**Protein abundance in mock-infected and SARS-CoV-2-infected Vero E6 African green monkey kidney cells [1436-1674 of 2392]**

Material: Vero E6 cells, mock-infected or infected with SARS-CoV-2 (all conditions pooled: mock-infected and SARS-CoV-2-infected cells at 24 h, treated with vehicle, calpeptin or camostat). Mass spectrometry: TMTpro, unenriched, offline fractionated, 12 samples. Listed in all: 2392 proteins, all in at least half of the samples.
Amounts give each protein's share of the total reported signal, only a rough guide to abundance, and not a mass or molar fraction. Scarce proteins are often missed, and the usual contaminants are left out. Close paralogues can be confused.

| gene name | protein id | protein | share (ppm) |
| --- | --- | --- | --- |
| APRT | A0A0D9S2Q6 | Adenine phosphoribosyltransferase | 110 |
| DHX37 | A0A0D9S5C0 | DEAH-box helicase 37 | 100 |
| A0A0D9RGD7 | A0A0D9RGD7 | Ribosomal protein L7 like 1 | 100 |
| PTGR1 | A0A0D9RIC7 | Prostaglandin reductase 1 | 100 |
| PLD3 | A0A0D9QUS0 | Phospholipase D family member 3 | 100 |
| NDUFA5 | A0A0D9RD31 | NADH:ubiquinone oxidoreductase subunit A5 | 100 |
| REPS1 | A0A0D9RWT9 | RALBP1 associated Eps domain containing 1 | 100 |
| MACROD1 | A0A0D9R3K5 | Mono-ADP ribosylhydrolase 1 | 100 |
| A0A0D9S986 | A0A0D9S986 | Peptidyl-prolyl cis-trans isomerase | 100 |
| CRKL | A0A0D9RL79 | CRK like proto-oncogene, adaptor protein | 100 |
| MRPS25 | A0A0D9RA06 | Mitochondrial ribosomal protein S25 | 100 |
| RIC8A | A0A0D9RFX6 | RIC8 guanine nucleotide exchange factor A | 100 |
| CISD2 | A0A0D9QVL4 | CDGSH iron sulfur domain 2 | 100 |
| JPT2 | A0A0D9RGG2 | Jupiter microtubule associated homolog 2 | 100 |
| ALDH18A1 | A0A0D9R1G0 | Aldehyde dehydrogenase 18 family member A1 | 100 |
| NDUFS2 | A0A0D9S3D8 | NADH:ubiquinone oxidoreductase core subunit S2 | 100 |
| EHHADH | A0A0D9RND5 | Enoyl-CoA hydratase and 3-hydroxyacyl CoA dehydrogenase | 100 |
| SH3BGRL | A0A0D9RDZ9 | SH3 domain-binding glutamic acid-rich-like protein | 100 |
| RPUSD3 | A0A0D9RDL0 | RNA pseudouridine synthase D3 | 100 |
| EIF6 | A0A0D9RDI6 | Eukaryotic translation initiation factor 6 | 100 |
| STAU1 | A0A0D9RR49 | Staufen double-stranded RNA binding protein 1 | 100 |
| PPP2CB | A0A0D9RTG3 | Serine/threonine-protein phosphatase | 100 |
| BCCIP | A0A0D9QWT9 | BRCA2 and CDKN1A interacting protein | 100 |
| BUD31 | A0A0D9RYX7 | BUD31 homolog | 100 |
| SUGP2 | A0A0D9QYV5 | SURP and G-patch domain containing 2 | 100 |
| ECI1 | A0A0D9REB6 | Enoyl-CoA delta isomerase 1 | 100 |
| CUL4A | A0A0D9RXY2 | Cullin 4A | 100 |
| UBXN7 | A0A0D9R8B7 | UBX domain protein 7 | 100 |
| PDXK | A0A0D9R6H2 | Pyridoxal kinase | 100 |
| RRP12 | A0A0D9R0P2 | Ribosomal RNA processing 12 homolog | 100 |
| CNOT1 | A0A0D9QXG4 | CCR4-NOT transcription complex subunit 1 | 100 |
| MPST | A0A0D9R5J6 | Sulfurtransferase | 100 |
| CMTR1 | A0A0D9RDN1 | Cap methyltransferase 1 | 100 |
| A0A0D9SDU6 | A0A0D9SDU6 | Abhydrolase_2 domain-containing protein | 99 |
| HK1 | A0A0D9R6D3 | Hexokinase 1 | 99 |
| PPM1A | A0A0D9RNZ6 | Protein phosphatase, Mg2+/Mn2+ dependent 1A | 99 |
| ANXA3 | A0A0D9QWV0 | Annexin | 99 |
| CDC34 | A0A0D9RKS4 | Cell division cycle 34 | 99 |
| LRRFIP2 | A0A0D9RNV4 | LRR binding FLII interacting protein 2 | 99 |
| OSBPL3 | A0A0D9RNS4 | Oxysterol-binding protein | 99 |
| FTL | A0A0D9S334 | Ferritin | 99 |
| NCLN | A0A0D9RFP2 | Nicalin | 99 |
| ATP6AP1 | A0A0D9RYR3 | ATPase H+ transporting accessory protein 1 | 99 |
| BAX | A0A0D9S330 | BCL2 associated X, apoptosis regulator | 98 |
| ADPGK | A0A0D9RN68 | ADP dependent glucokinase | 98 |
| DYNC2H1 | A0A0D9S262 | Dynein cytoplasmic 2 heavy chain 1 | 98 |
| OAS3 | A0A0D9S3Y8 | 2-5-oligoadenylate synthetase 3 | 98 |
| POLR2A | A0A0D9RGI5 | DNA-directed RNA polymerase subunit | 98 |
| CAPNS1 | A0A0D9QW63 | Calpain small subunit 1 | 98 |
| CPOX | A0A0D9R116 | Coproporphyrinogen oxidase | 98 |
| A0A0D9QY57 | A0A0D9QY57 | Fip1 domain-containing protein | 98 |
| SARS2 | A0A0D9QVA7 | AA_TRNA_LIGASE_II domain-containing protein | 98 |
| TOLLIP | A0A0D9RC57 | Toll interacting protein | 98 |
| ERC1 | A0A0D9RGW0 | ELKS/RAB6-interacting/CAST family member 1 | 98 |
| LYPLA2 | A0A0D9S887 | Lysophospholipase 2 | 98 |
| SMYD5 | A0A0D9RS73 | SMYD family member 5 | 97 |
| MRPL57 | A0A0D9RZW5 | Mitochondrial ribosomal protein L57 | 97 |
| MIPEP | A0A0D9RZL9 | Mitochondrial intermediate peptidase | 97 |
| LIG3 | A0A0D9R1X9 | DNA ligase | 96 |
| CWC22 | A0A0D9RKG1 | CWC22 spliceosome associated protein homolog | 96 |
| GLUL | A0A0D9RJ85 | Glutamine synthetase | 96 |
| ACSS2 | A0A0D9RHH9 | Acyl-CoA synthetase short chain family member 2 | 96 |
| ARL3 | A0A0D9QZC8 | ADP ribosylation factor like GTPase 3 | 96 |
| SYNM | A0A0D9RWK3 | Synemin | 95 |
| U2SURP | A0A0D9RFZ0 | U2 snRNP associated SURP domain containing | 95 |
| DCP1A | A0A0D9RKS2 | Decapping mRNA 1A | 95 |
| RAB13 | A0A0D9S5J3 | Ras-related protein Rab-13 | 95 |
| TRMT10C | A0A0D9SBK5 | tRNA methyltransferase 10C, mitochondrial RNase P subunit | 94 |
| TUBB3 | A0A0D9S3A0 | Tubulin beta chain | 94 |
| DRG2 | A0A0D9R7J5 | Developmentally regulated GTP binding protein 2 | 94 |
| CC2D1B | A0A0D9S7A2 | Coiled-coil and C2 domain containing 1B | 94 |
| NDUFA10 | A0A0D9R0Z4 | NADH dehydrogenase [ubiquinone] 1 alpha subcomplex subunit 10, mitochondrial | 94 |
| TMEM214 | A0A0D9RAN8 | Transmembrane protein 214 | 94 |
| RBBP6 | A0A0D9R2L8 | RB binding protein 6, ubiquitin ligase | 94 |
| CPSF3 | A0A0D9R461 | Cleavage and polyadenylation specific factor 3 | 94 |
| ECSIT | A0A0D9R327 | ECSIT signalling integrator | 94 |
| A0A0D9S1X2 | A0A0D9S1X2 | Uncharacterized protein | 94 |
| CBX3 | A0A0D9RNX8 | Chromobox 3 | 93 |
| ARFGAP3 | A0A0D9R008 | ADP ribosylation factor GTPase activating protein 3 | 93 |
| ETHE1 | A0A0D9S1A5 | ETHE1 persulfide dioxygenase | 93 |
| ABCB10 | A0A0D9RE00 | ATP binding cassette subfamily B member 10 | 93 |
| ILVBL | A0A0D9R1G6 | IlvB acetolactate synthase like | 93 |
| KIF13B | A0A0D9RTL1 | Kinesin family member 13B | 93 |
| SWAP70 | A0A0D9QWY2 | Switching B cell complex subunit SWAP70 | 93 |
| A0A0D9RNN8 | A0A0D9RNN8 | Uncharacterized protein | 93 |
| PC | A0A0D9R7U5 | Pyruvate carboxylase | 93 |
| NHP2 | A0A0D9R8K9 | Ribonucloprotein | 92 |
| PLEKHG4 | A0A0D9QV40 | Pleckstrin homology and RhoGEF domain containing G4 | 92 |
| DIP2B | A0A0D9R0X1 | Disco interacting protein 2 homolog B | 92 |
| NUP62 | A0A0D9SE53 | Nucleoporin 62 | 92 |
| MEN1 | A0A0D9R4W0 | Menin 1 | 92 |
| TWF2 | A0A0D9RMU2 | Twinfilin actin binding protein 2 | 92 |
| CTR9 | A0A0D9QX26 | CTR9 homolog, Paf1/RNA polymerase II complex component | 91 |
| EDC4 | A0A0D9QVD3 | Enhancer of mRNA decapping 4 | 91 |
| NSFL1C | A0A0D9RE03 | NSFL1 cofactor | 91 |
| PHF3 | A0A0D9RM23 | PHD finger protein 3 | 91 |
| RPP38 | A0A0D9SCH8 | Ribonuclease P/MRP subunit p38 | 91 |
| YTHDC1 | A0A0D9QYX5 | YTH domain containing 1 | 91 |
| MICU1 | A0A0D9R895 | Mitochondrial calcium uptake 1 | 91 |
| INF2 | A0A0D9RBI6 | Inverted formin, FH2 and WH2 domain containing | 90 |
| FLOT2 | A0A0D9R434 | Flotillin | 90 |
| PSME3 | A0A0D9S1G0 | Proteasome activator subunit 3 | 90 |
| MTA1 | A0A0D9RAK0 | Metastasis associated 1 | 90 |
| MECP2 | A0A0D9R395 | Methyl-CpG-binding protein 2 | 90 |
| PPP1R9A | A0A0D9RK50 | Protein phosphatase 1 regulatory subunit 9A | 90 |
| MRPL28 | A0A0D9RK55 | Mitochondrial ribosomal protein L28 | 90 |
| MRPL22 | A0A0D9RED4 | Mitochondrial ribosomal protein L22 | 90 |
| SEC22A | A0A0D9R5F1 | SEC22 homolog A, vesicle trafficking protein | 90 |
| SLC6A6 | A0A0D9RAK2 | Transporter | 90 |
| GFM1 | A0A0D9RIA7 | Elongation factor G, mitochondrial | 90 |
| MRPS23 | A0A0D9R007 | Mitochondrial ribosomal protein S23 | 90 |
| PMPCA | A0A0D9RTF2 | Peptidase, mitochondrial processing alpha subunit | 90 |
| MVB12A | A0A0D9QZX0 | Multivesicular body subunit 12A | 89 |
| PCBD1 | A0A0D9R7R9 | Pterin-4 alpha-carbinolamine dehydratase 1 | 89 |
| GOLT1B | A0A0D9R6I6 | Golgi transport 1B | 89 |
| HMOX1 | A0A0D9R769 | Heme oxygenase 1 | 89 |
| RAB11FIP5 | A0A0D9RS61 | RAB11 family interacting protein 5 | 89 |
| TBC1D1 | A0A0D9RWB5 | TBC1 domain family member 1 | 89 |
| PTBP3 | A0A0D9RIR4 | Polypyrimidine tract binding protein 3 | 89 |
| MRPL46 | A0A0D9RXA0 | Mitochondrial ribosomal protein L46 | 89 |
| TSSC4 | A0A0D9RBI1 | Tumor suppressing subtransferable candidate 4 | 88 |
| MYO1E | A0A0D9RHY8 | Myosin IE | 88 |
| CHMP6 | A0A0D9S4E6 | Charged multivesicular body protein 6 | 88 |
| HSPG2 | A0A0D9S8B1 | Heparan sulfate proteoglycan 2 | 88 |
| ELMO2 | A0A0D9RQJ4 | Engulfment and cell motility 2 | 88 |
| PWP1 | A0A0D9S2Q1 | PWP1 homolog, endonuclein | 88 |
| ALPL | A0A0D9S8B5 | Alkaline phosphatase | 88 |
| PPFIA1 | A0A0D9RAF8 | PTPRF interacting protein alpha 1 | 88 |
| SRR | A0A0D9RMV9 | Serine racemase | 88 |
| PIN1 | A0A0D9R5L6 | Peptidyl-prolyl cis-trans isomerase | 87 |
| REXO2 | A0A0D9S352 | RNA exonuclease 2 | 87 |
| A0A0D9S2X7 | A0A0D9S2X7 | Acetyltransferase component of pyruvate dehydrogenase complex | 87 |
| TBC1D10B | A0A0D9R186 | TBC1 domain family member 10B | 87 |
| TRIM47 | A0A0D9QXY0 | Tripartite motif containing 47 | 87 |
| A0A0D9QZV2 | A0A0D9QZV2 | IF rod domain-containing protein | 87 |
| FAM98B | A0A0D9R4G1 | Family with sequence similarity 98 member B | 87 |
| DPH5 | A0A0D9S6M3 | Diphthamide biosynthesis 5 | 86 |
| TRUB1 | A0A0D9QXX4 | TruB pseudouridine synthase family member 1 | 86 |
| NUDT16 | A0A0D9RDP3 | Nudix hydrolase 16 | 86 |
| UPP1 | A0A0D9RTG7 | Uridine phosphorylase | 86 |
| MRPS34 | A0A0D9RGA0 | Mitochondrial ribosomal protein S34 | 86 |
| WDR36 | A0A0D9RR45 | WD repeat domain 36 | 86 |
| ILKAP | A0A0D9R155 | ILK associated serine/threonine phosphatase | 86 |
| SRSF2 | A0A0D9QYJ1 | Serine and arginine rich splicing factor 2 | 86 |
| CHAF1B | A0A0D9R8A2 | Chromatin assembly factor 1 subunit B | 85 |
| B2M | A0A0D9RB74 | Beta-2-microglobulin | 85 |
| TNS1 | A0A0D9R9F0 | Tensin 1 | 85 |
| SEPTIN10 | A0A0D9RWN9 | Septin 10 | 85 |
| SCAMP3 | A0A0D9S580 | Secretory carrier-associated membrane protein | 85 |
| PLCB3 | A0A0D9R3U6 | 1-phosphatidylinositol 4,5-bisphosphate phosphodiesterase | 85 |
| TBCE | A0A0D9RCG8 | CAP-Gly domain-containing protein | 85 |
| CCDC58 | A0A0D9R4W2 | Coiled-coil domain containing 58 | 85 |
| HTT | A0A0D9RTK1 | Huntingtin | 85 |
| TFG | A0A0D9R1A3 | Trafficking from ER to golgi regulator | 84 |
| CYFIP2 | A0A0D9RE47 | Cytoplasmic FMR1-interacting protein | 84 |
| ERMP1 | A0A0D9R974 | Endoplasmic reticulum metallopeptidase 1 | 84 |
| A0A0D9S1U7 | A0A0D9S1U7 | Peptidyl-prolyl cis-trans isomerase D | 84 |
| STAMBP | A0A0D9RSK0 | STAM binding protein | 84 |
| ALDOC | A0A0D9R4I1 | Fructose-bisphosphate aldolase | 84 |
| FRYL | A0A0D9RX99 | FRY like transcription coactivator | 84 |
| API5 | A0A0D9QZL8 | Apoptosis inhibitor 5 | 84 |
| GCLC | A0A0D9RL47 | Glutamate-cysteine ligase catalytic subunit | 83 |
| CUX1 | A0A0D9RZP2 | Homeobox protein cut-like | 83 |
| SF1 | A0A0D9R4I5 | Splicing factor 1 | 83 |
| IDI1 | A0A0D9RNM0 | Isopentenyl-diphosphate delta isomerase 1 | 83 |
| PDXDC1 | A0A0D9R6W5 | Pyridoxal dependent decarboxylase domain containing 1 | 83 |
| FLOT1 | A0A0D9R7F4 | Flotillin | 83 |
| TMEM126A | A0A0D9QUL5 | Transmembrane protein 126A | 83 |
| CYP51A1 | A0A0D9RJE4 | Cytochrome P450 family 51 subfamily A member 1 | 83 |
| XPO5 | A0A0D9RHM3 | Exportin 5 | 83 |
| TRA2A | A0A0D9RNK1 | Transformer 2 alpha homolog | 83 |
| RAP1GDS1 | A0A0D9QVU5 | Rap1 GTPase-GDP dissociation stimulator 1 | 82 |
| PMVK | A0A0D9S5C9 | Phosphomevalonate kinase | 82 |
| RFC2 | A0A0D9S024 | Replication factor C subunit 2 | 82 |
| SEC23IP | A0A0D9QXE9 | SEC23 interacting protein | 82 |
| SNX8 | A0A0D9RYC7 | Sorting nexin 8 | 82 |
| ARHGAP18 | A0A0D9RVJ0 | Rho GTPase activating protein 18 | 82 |
| UBTF | A0A0D9S101 | Upstream binding transcription factor | 82 |
| NLN | A0A0D9RTR9 | Neurolysin | 82 |
| BYSL | A0A0D9RFX3 | Bystin like | 82 |
| CCN1 | A0A0D9S6V2 | Cellular communication network factor 1 | 82 |
| MRPL43 | A0A0D9QZS8 | Mitochondrial ribosomal protein L43 | 82 |
| PYCR2 | A0A0D9RUU6 | Pyrroline-5-carboxylate reductase | 81 |
| APEH | A0A0D9RR27 | Acylaminoacyl-peptide hydrolase | 81 |
| APOA1BP | A0A0D9S4T8 | NAD(P)H-hydrate epimerase | 81 |
| SNX1 | A0A0D9RJ47 | Sorting nexin 1 | 81 |
| HTATSF1 | A0A0D9R578 | HIV-1 Tat specific factor 1 | 81 |
| PDCD5 | A0A0D9QXQ1 | Programmed cell death 5 | 81 |
| A0A0D9RBZ5 | A0A0D9RBZ5 | DnaJ homolog subfamily A member 1 | 81 |
| NSUN5 | A0A0D9RZY8 | NOP2/Sun RNA methyltransferase 5 | 81 |
| FSCN1 | A0A0D9RYK8 | Fascin | 80 |
| RRM2 | A0A0D9R4B4 | Ribonucleotide reductase regulatory subunit M2 | 80 |
| NUCB1 | A0A0D9S327 | Nucleobindin 1 | 80 |
| EIF3K | A0A0D9QVJ4 | Eukaryotic translation initiation factor 3 subunit K | 80 |
| A0A0D9RIC6 | A0A0D9RIC6 | Acylphosphatase | 80 |
| H6PD | A0A0D9S8Q1 | Hexose-6-phosphate dehydrogenase/glucose 1-dehydrogenase | 80 |
| VAV2 | A0A0D9RSP6 | Vav guanine nucleotide exchange factor 2 | 80 |
| DOCK10 | A0A0D9R5R6 | Dedicator of cytokinesis 10 | 80 |
| LARS2 | A0A0D9RUW4 | Leucyl-tRNA synthetase 2, mitochondrial | 80 |
| PPP2R5D | A0A0D9RGJ8 | Serine/threonine-protein phosphatase 2A 56 kDa regulatory subunit | 79 |
| RSF1 | A0A0D9QUZ4 | Remodeling and spacing factor 1 | 79 |
| MRPL53 | A0A0D9RSW1 | Mitochondrial ribosomal protein L53 | 79 |
| NUP50 | A0A0D9QZ96 | Nucleoporin 50 | 79 |
| MMS19 | A0A0D9R0N1 | MMS19 homolog, cytosolic iron-sulfur assembly component | 79 |
| A0A0D9RLE5 | A0A0D9RLE5 | FABP domain-containing protein | 79 |
| AUP1 | A0A0D9RT39 | AUP1 lipid droplet regulating VLDL assembly factor | 79 |
| UTP15 | A0A0D9RSK1 | UTP15 small subunit processome component | 79 |
| ARMT1 | A0A0D9RP43 | Acidic residue methyltransferase 1 | 78 |
| UBE3C | A0A0D9R286 | Ubiquitin protein ligase E3C | 78 |
| C8orf33 | A0A0D9R749 | Chromosome 8 open reading frame 33 | 78 |
| BICD2 | A0A0D9R4A5 | BICD cargo adaptor 2 | 78 |
| DIABLO | A0A0D9S4V2 | Diablo IAP-binding mitochondrial protein | 78 |
| PPL | A0A0D9R981 | Periplakin | 78 |
| LPP | A0A0D9R9R4 | LIM domain containing preferred translocation partner in lipoma | 78 |
| PIK3R4 | A0A0D9RDK0 | Phosphoinositide-3-kinase regulatory subunit 4 | 78 |
| KPNA3 | A0A0D9RYP1 | Importin subunit alpha | 78 |
| SAE1 | A0A0D9S2G5 | SUMO1 activating enzyme subunit 1 | 78 |
| PCMT1 | A0A0D9RXE2 | Protein-L-isoaspartate O-methyltransferase | 78 |
| FLRT3 | A0A0D9SBF4 | Fibronectin leucine rich transmembrane protein 3 | 78 |
| B3GAT3 | A0A0D9R2S2 | Galactosylgalactosylxylosylprotein 3-beta-glucuronosyltransferase | 78 |
| NUP210 | A0A0D9RAT8 | Nucleoporin 210 | 77 |
| SRP72 | A0A0D9QYF0 | Signal recognition particle subunit SRP72 | 77 |
| PARD6B | A0A0D9RRP5 | Par-6 family cell polarity regulator beta | 77 |
| AFDN | A0A0D9RHZ1 | Afadin, adherens junction formation factor | 77 |
| PPP1R18 | A0A0D9R7D2 | Protein phosphatase 1 regulatory subunit 18 | 77 |
| ALKBH5 | A0A0D9R750 | AlkB homolog 5, RNA demethylase | 77 |
| ASNA1 | A0A0D9R2N3 | Guided entry of tail-anchored proteins factor 3, ATPase | 77 |
| TBC1D5 | A0A0D9RC35 | TBC1 domain family member 5 | 77 |
| A0A0D9R891 | A0A0D9R891 | CTP_transf_like domain-containing protein | 77 |
| YKT6 | A0A0D9RSU0 | YKT6 v-SNARE homolog | 76 |
| UCHL5 | A0A0D9RLR3 | Ubiquitin carboxyl-terminal hydrolase | 76 |
| ARHGEF7 | A0A0D9RY05 | Rho guanine nucleotide exchange factor 7 | 76 |
| PSMB1 | A0A0D9RHD6 | Proteasome subunit beta | 76 |
| WBP2 | A0A0D9QXW3 | WW domain binding protein 2 | 76 |
| VPS51 | A0A0D9R5J4 | VPS51 subunit of GARP complex | 76 |
| SH3GLB2 | A0A0D9RPU5 | SH3 domain containing GRB2 like, endophilin B2 | 76 |
| ZC2HC1A | A0A0D9RLV0 | Zinc finger C2HC-type containing 1A | 76 |
| LUZP1 | A0A0D9S898 | Leucine zipper protein 1 | 75 |
| KIF3B | A0A0D9RJL7 | Kinesin-like protein | 75 |